Title: NCU06035, Elongation factor 1-beta, Neurospora crassa

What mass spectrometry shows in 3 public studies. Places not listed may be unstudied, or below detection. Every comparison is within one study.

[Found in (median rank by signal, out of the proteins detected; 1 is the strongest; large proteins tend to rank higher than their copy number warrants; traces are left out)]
* cultured cells; rank 180 of 3200 (2 studies, 140 to 230)
* conidia; rank 410 of 3600 (1 study)
* mycelium; rank 880 of 3600 (1 study)